# BBSome complex member BBS4 (Bbs4), Mus musculus [Q8C1Z7]

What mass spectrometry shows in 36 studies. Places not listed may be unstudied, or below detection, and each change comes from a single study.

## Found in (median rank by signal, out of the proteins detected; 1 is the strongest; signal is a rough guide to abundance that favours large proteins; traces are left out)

• neural retina | rank 1800 of 6200 (2 studies, 1100 to 2400)
• retina | rank 1700 of 4500 (12 studies, middle half 1200 to 1900)
• round spermatids | rank 3600 of 7000 (1 study)
• striatum | rank 4400 of 8800 (1 study)
• hippocampus | rank 4100 of 7200 (2 studies, 3900 to 4200)
• MIN6 cells | rank 4500 of 8300 (1 study)
• forebrain | rank 4700 of 7600 (1 study)
• brain | rank 5400 of 8300 (5 studies, 4400 to 5800)
• brain endothelial cells | rank 5100 of 7200 (1 study)
• thalamus | rank 5900 of 8800 (1 study)
• primary neurons | rank 6300 of 9200 (1 study)
• glomeruli | rank 6700 of 9700 (1 study)
• kidney | rank 7300 of 11000 (1 study)

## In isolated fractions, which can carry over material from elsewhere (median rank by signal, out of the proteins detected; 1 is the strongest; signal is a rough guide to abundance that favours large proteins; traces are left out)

• retina photoreceptor segments, photoreceptor segments | rank 580 of 3000 (1 study)
• retina, membranes | rank 950 of 4200 (1 study)

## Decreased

• AdipoR1 knockout vs wild type [neural retina of mice]: quantified only in WT retina (n=6)
• Mov10l1 conditional knockout vs littermate control [testes of adult mice]: 3.5x (n=5)

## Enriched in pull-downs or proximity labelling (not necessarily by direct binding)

• wild-type Cplx4 peptide pull-down vs SNARE-binding-deficient mutant Cplx4 peptide pull-down [Cplx4 peptide affinity purifications from detergent extracts of adult mouse retina]: 2.9x (n=6, technical repeats)

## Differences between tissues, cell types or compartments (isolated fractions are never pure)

• Lgr5-high cells vs Lgr5-low cells [Mus musculus]: 2x lower (n=12)
• outer nuclear layer vs photoreceptor segments, in control mice [Mus musculus]: 57x lower (n=6)

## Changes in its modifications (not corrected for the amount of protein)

• S451 phosphorylation (Q8C1Z7): pilocarpine-induced status epilepticus vs mock treatment, both 24 h after, diazepam given to both [hippocampus of adult male C57BL/6N mice]: 1.9x higher (n=4)